# Zfp36l1 mRNA decay activator protein ZFP36L1, Mus musculus

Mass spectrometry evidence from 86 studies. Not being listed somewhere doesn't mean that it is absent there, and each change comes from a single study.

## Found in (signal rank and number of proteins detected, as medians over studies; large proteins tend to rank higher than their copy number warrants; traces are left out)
  small cell lung cancer cells | #2400 of 5700 (1 study)
  CD4+ T cells | #2700 of 6600 (4 studies, 1000 to 3300)
  glomeruli | #3600 of 9700 (1 study)
  podocytes | #3300 of 7400 (1 study)
  glomerulus | #3000 of 6200 (2 studies, 1900 to 4100)
  activated B cells | #3400 of 7800 (2 studies, 3100 to 3700)
  activated CD4+ T cells | #2700 of 4600 (2 studies, 2400 to 3000)
  embryonic fibroblasts | #3500 of 7200 (2 studies, 1200 to 5800)
  lung fibroblasts | #3500 of 7100 (1 study)
  T-cell blasts | #2700 of 4100 (1 study)
  T cells | #3900 of 7400 (1 study)
  spinal cord stem cell cultures | #3200 of 4900 (1 study)
  pluripotent stem cells | #3900 of 7000 (1 study)
  γδT17 cells | #3700 of 6100 (1 study)
  kidney | #3900 of 6800 (3 studies, 3600 to 7400)
  somites | #4200 of 7500 (1 study)
  Th2 cells | #4100 of 7200 (2 studies, 4000 to 4200)
  embryonic stem cells | #3600 of 5500 (6 studies, 2500 to 4500)
  NIH-3T3 cells | #4000 of 6800 (1 study)
  ovary | #4400 of 7900 (1 study)
  CD8+ T cells | #4400 of 7800 (2 studies, 4200 to 4500)
  mast cells | #4000 of 6600 (1 study)
  cardiac outflow tract | #4000 of 6200 (1 study)
  B cells | #4300 of 7000 (2 studies, 4200 to 4400)
  liver | #4200 of 6500 (14 studies, middle half 3100 to 4300)
  hepatocytes | #4400 of 7100 (2 studies, 4300 to 4600)
  anterior presomitic mesoderm | #4700 of 7500 (1 study)
  lymph node T cells | #4600 of 7000 (1 study)
  fibroblasts | #4900 of 7900 (1 study)
  spleen | #4700 of 7300 (2 studies, 3800 to 5700)
  posterior presomitic mesoderm | #4800 of 7400 (1 study)
  hepatoma cells | #5900 of 8600 (1 study)
  lung | #6200 of 9100 (3 studies, 2200 to 6400)

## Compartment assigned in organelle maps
  cytoplasm | liver

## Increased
  Myc knockout vs control — splenic follicular B cells from mice, sorted and activated in culture with anti-IgM and IL-4 for 24 h — 2.3-fold (n=3)
  LPS + IL-4 stimulation vs naive — primary B cells from mouse lymph nodes, activated in culture — 6.2-fold (n=3)
  activated vs naive — primary B cells from mouse lymph nodes — 5.1-fold (n=3)
  LPS and IL-4 (24 h) vs naive — CD19+ B cells sorted from lymph nodes of adult C57BL/6 mice — 3.1-fold (n=3)
  anti-CD40 (40 h) vs naive — B cells purified from lymph nodes of adult C57BL/6 mice — 2.5-fold (n=3)
  anti-CD40 + IL-4 (40 h) vs naive — B cells purified from lymph nodes of adult C57BL/6 mice — 2.4-fold (n=3)
  anti-IgM (40 h) vs naive — B cells purified from lymph nodes of adult C57BL/6 mice — 2.2-fold (n=3)
  anti-IgM + anti-CD40 (40 h) vs naive — B cells purified from lymph nodes of adult C57BL/6 mice — 2.7-fold (n=3); this study has 2 more such comparisons
  CD3/CD28 activation for 24 h vs non-stimulated, empty vector — primary CD4+ T cells from mice transduced with an empty vector — 4.2-fold (n=4)
  CD3/CD28 activation for 48 h vs non-stimulated, empty vector — primary CD4+ T cells from mice transduced with an empty vector — 2.8-fold (n=4)
  CD3/CD28 stimulation for 48 h vs not stimulated, Foxk1 knockout — CD8+ T cells from wild-type mice — 4.2-fold (n=4)
  DSS colitis day 10 vs healthy — decellularized extracellular matrix of colon from mice — 1.9-fold (n=5)
  wild-type C. rodentium-attached cells (6 dpi) vs uninfected — EpCAM+ colonic epithelial cells sorted from distal colon of C57BL/6 mice — 1.9-fold (n=3)
  CRM12 C. rodentium-attached cells (6 dpi) vs uninfected — EpCAM+ colonic epithelial cells sorted from distal colon of C57BL/6 mice — 2.8-fold (n=3)
  C. rodentium-attached vs non-attached cells, wild-type infection at 6 dpi — EpCAM+ colonic epithelial cells sorted from distal colon of C57BL/6 mice — 1.7-fold (n=3)
  C. rodentium-attached vs non-attached cells, CRM12 infection at 6 dpi — EpCAM+ colonic epithelial cells sorted from distal colon of C57BL/6 mice — 2.1-fold (n=3)
  TCR restimulation (4 h) vs unstimulated — cytotoxic CD8+ T cells (CTL) generated in culture from P14 TCR-transgenic mouse lymphocytes — quantified only in TCR 4 h (n=3)
  anti-CD3 restimulation (4.5 h) vs IL-2 maintained unstimulated, both untreated — mouse cytotoxic T lymphocytes (CD8+ effector T cells) expanded in culture — 3-fold (n=4)
  day 3 vs day 0 of reprogramming, CYLD-deficient — mouse embryonic fibroblasts and early iPSC colonies during reprogramming with Yamanaka factors — 2.2-fold (n=3)
  96 h vs 0 h — mouse embryonic stem cell-derived gastruloids — quantified only in 96 h (n=3)
  120 h vs 0 h — mouse embryonic stem cell-derived gastruloids — quantified only in 120 h (n=3)
  Lrrc58 siRNA B vs scramble siRNA — primary hepatocytes isolated from mouse liver, cultured — 1.5-fold (n=5)
  LPS (6 h) vs untreated — immortalised bone marrow-derived macrophages (iBMDM) from mice, control sgRNA — 2.1-fold (n=4)
  LPS (12 h) vs untreated — immortalised bone marrow-derived macrophages (iBMDM) from mice, control sgRNA — 1.6-fold (n=4)
  ischemia-reperfusion injury vs sham, both on control diet — kidney of male mice — 3.2-fold (n=3)
  ischemia-reperfusion injury vs sham, both on methionine-deprived diet — kidney of male mice — 2.2-fold (n=3)
  ethanol vs untreated, in wild-type cells — mouse kidney medullary (KM) cells — quantified only in WT EtOH (n=3)
  bleomycin (21 days) vs PBS, in wild type — lung of adult C57BL/6J mice — 1.3-fold (n=3)
  450 mOsm/l medium vs 350 mOsm/l control, both at 37 °C — quiescent primary lung fibroblasts from mice, grown to confluence in culture — 2-fold (n=2)
  CpG vs mock — MutuDC dendritic cell line from mouse — 7.5-fold (n=3)
  bafilomycin A1 vs mock — MutuDC dendritic cell line from mouse — 19-fold (n=3)
  cerulein-induced acute pancreatitis vs sham — pancreas of mice — 1.9-fold (n=6)

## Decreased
  TLR9 ligand added vs none, in wild-type B cells stimulated with anti-IgM and anti-CD40 — splenic CD23+ B cells from mice, purified and stimulated in vitro — 2.1-fold (n=4)
  TLR9 ligand added vs none, in Rock1 knockout B cells stimulated with anti-IgM and anti-CD40 — splenic CD23+ B cells from mice, purified and stimulated in vitro — 2-fold (n=4)
  FOXK1 overexpression vs empty vector, both activated with CD3/CD28 for 24 h — primary CD4+ T cells from mice transduced with a Foxk1 vector vs primary CD4+ T cells from mice transduced with an empty vector — 1.6-fold (n=4)
  cycloheximide vs none, during 4.5 h anti-CD3 restimulation, wild type — in vitro activated cytotoxic T lymphocytes from mouse, maintained in IL-2 — 49-fold (n=4)
  cycloheximide vs none, during 4.5 h anti-CD3 restimulation, Usp30 knockout — in vitro activated cytotoxic T lymphocytes from mouse, maintained in IL-2 — 12-fold (n=4)
  doxycycline (4.5 h) vs untreated, both restimulated with anti-CD3 — mouse cytotoxic T lymphocytes (CD8+ effector T cells) expanded in culture — 2.1-fold (n=4)
  48 h vs 0 h — mouse embryonic stem cell-derived gastruloids — quantified only in 0 h (n=3)
  Kras G12D induction (doxycycline 24 h) vs uninduced — RNA-crosslinked protein interface fraction (OOPS) of mouse iKras pancreatic ductal adenocarcinoma cells — 1.9-fold (n=6)
  IgE and IL-33 vs untreated — cultured primary mouse mast cells — 1.6-fold (n=4)
  IL-4 and IL-33 vs untreated — cultured primary mouse mast cells — 1.6-fold (n=4)

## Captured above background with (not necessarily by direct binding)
  FLAG-Eif4a2 isoform 1 pull-down vs empty FLAG vector — anti-FLAG pull-downs from Eif4a2-knockout mouse embryonic stem cells — quantified only in Eif4a2 iso1 (n=3)

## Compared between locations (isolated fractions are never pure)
  kidney vs liver, ZT10 — Mus musculus nuclear extract — 2.4-fold lower (n=3)
  lung vs liver, ZT10 — Mus musculus nuclear extract — 2.4-fold lower (n=3)
  TIS vs parental cell lysate — Mus musculus T-cell blasts — 5.2-fold higher (n=3)

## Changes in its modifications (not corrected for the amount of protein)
  S192 phosphorylation (P23950): 450 mOsm/l medium vs 350 mOsm/l control, both at 37 °C — quiescent primary lung fibroblasts from mice, grown to confluence in culture — 2.1-fold higher (n=2)
  S54 phosphorylation (P23950): dexamethasone vs untreated, both insulin-stimulated — mouse 3T3-L1 adipocytes differentiated in culture — 1.7-fold higher (n=4)
  S54 phosphorylation (P23950): TNF vs untreated, both insulin-stimulated — mouse 3T3-L1 adipocytes differentiated in culture — 1.9-fold higher (n=4)
  S54 phosphorylation (P23950): TNF vs untreated, both unstimulated — mouse 3T3-L1 adipocytes differentiated in culture — 2.4-fold higher (n=4)
  S54 phosphorylation (P23950): JAK2 V617F vs wild-type JAK2, both untreated — mouse Ba/F3 pro-B cells expressing JAK2 — 1.6-fold lower (n=4)
  S54 phosphorylation (P23950): EPO vs untreated, wild-type JAK2 — mouse Ba/F3 pro-B cells expressing JAK2 — 1.8-fold higher (n=4)
  S54 phosphorylation (P23950): HBSS starvation (1 h) vs fed DMEM, in ULK1-re-expressing cells — ULK1/ULK2 double knockout mouse embryonic fibroblasts — 1.9-fold lower (n=5)
  S54 phosphorylation (P23950): pilocarpine-induced status epilepticus vs mock treatment, both 4 h after, diazepam given to both — hippocampus of adult male C57BL/6N mice — 1.9-fold higher (n=4)
  S54 phosphorylation (P23950): pilocarpine-induced status epilepticus vs mock treatment, both 24 h after, diazepam given to both — hippocampus of adult male C57BL/6N mice — 1.9-fold higher (n=4)
  S54 phosphorylation (P23950): pilocarpine-induced status epilepticus vs mock treatment, 24 h, both given diazepam — hippocampus of adult male C57BL/6N mice — 2.7-fold higher (n=4)
  S54 phosphorylation (P23950): 450 mOsm/l medium vs 350 mOsm/l control, both at 37 °C — quiescent primary lung fibroblasts from mice, grown to confluence in culture — 4.1-fold higher (n=2)
  S54 phosphorylation (P23950): day 3 vs day 1 after plating, Erk1 R84H — mouse NIH3T3 cell clones stably expressing human Erk1 — 4.1-fold lower (n=3)
  S54 phosphorylation (P23950): BVD-523 vs no inhibitor, wild-type Erk1, day 3 — mouse NIH3T3 cell clones stably expressing human Erk1 — 5.8-fold lower (n=3)
  S54 phosphorylation (P23950): BVD-523 vs no inhibitor, Erk1 R84S, day 3 — mouse NIH3T3 cell clones stably expressing human Erk1 — 7-fold lower (n=3)
  S92 phosphorylation (P23950): insulin stimulation vs no insulin, both untreated — 3T3-L1 adipocytes differentiated in culture from fibroblasts — 3.8-fold higher (n=4)
  S92 phosphorylation (P23950): insulin (100 nM, 10 min) vs no insulin, in control cells — mouse 3T3-L1 adipocytes differentiated in culture — 5.9-fold higher (n=6)
  S92 phosphorylation (P23950): insulin (100 nM, 10 min) vs no insulin, in dexamethasone-treated cells — mouse 3T3-L1 adipocytes differentiated in culture — 5.2-fold higher (n=4)
  S92 phosphorylation (P23950): dexamethasone vs untreated, both insulin-stimulated — mouse 3T3-L1 adipocytes differentiated in culture — 2-fold higher (n=4)
  S92 phosphorylation (P23950): TNF vs untreated, both insulin-stimulated — mouse 3T3-L1 adipocytes differentiated in culture — 1.8-fold higher (n=4)
  S92 phosphorylation (P23950): HBSS starvation (1 h) vs fed DMEM, in ULK1-re-expressing cells — ULK1/ULK2 double knockout mouse embryonic fibroblasts — 4.8-fold lower (n=5)
  S92 phosphorylation (Q07352): 4OHT induction of cRAF-ErT2 (2 h) vs non-induced, both with DMSO — Erk1-knockout, Erk2-null mouse embryonic stem cells expressing analogue-sensitive Erk2 Q103A and inducible cRAF-ErT2 — 4-fold higher (n=3)
  S92 phosphorylation (Q07352): 1-NM-PP1 vs DMSO pretreatment, both with 4OHT induction — Erk1-knockout, Erk2-null mouse embryonic stem cells expressing analogue-sensitive Erk2 Q103A and inducible cRAF-ErT2 — 2.8-fold lower (n=3)
  S92 phosphorylation (P23950): pilocarpine-induced status epilepticus vs mock treatment, both 24 h after, diazepam given to both — hippocampus of adult male C57BL/6N mice — 1.7-fold higher (n=4)
  S92 phosphorylation (P23950): 450 mOsm/l medium vs 350 mOsm/l control, both at 37 °C — quiescent primary lung fibroblasts from mice, grown to confluence in culture — 3.4-fold higher (n=2)
  S92 phosphorylation (P23950): 32 °C vs 37 °C, both in 350 mOsm/l medium — quiescent primary lung fibroblasts from mice, grown to confluence in culture — 2.8-fold lower (n=2)
  S92 phosphorylation (P23950): day 3 vs day 1 after plating, wild-type Erk1 — mouse NIH3T3 cell clones stably expressing human Erk1 — 1.9-fold higher (n=3)
  S92 phosphorylation (P23950): day 3 vs day 1 after plating, Erk1 R84H — mouse NIH3T3 cell clones stably expressing human Erk1 — 5-fold lower (n=3)
  S92 phosphorylation (P23950): BVD-523 vs no inhibitor, wild-type Erk1, day 3 — mouse NIH3T3 cell clones stably expressing human Erk1 — 3.3-fold lower (n=3)
  S92 phosphorylation (P23950): Fgfr2 lacking exon 18 overexpression vs GFP — mouse NMuMG mammary epithelial cells stably expressing the indicated construct — 1.8-fold higher (n=4)
  S92 phosphorylation (P23950): Fgfr2 lacking exon 18 vs full-length Fgfr2 — mouse NMuMG mammary epithelial cells stably expressing the indicated construct — 1.9-fold higher (n=4)
  S92 phosphorylation (P23950): Fgfr2 lacking exon 18 fused to Bicc1 vs full-length Fgfr2 fused to Bicc1 — mouse NMuMG mammary epithelial cells stably expressing the indicated construct — 2.2-fold higher (n=3)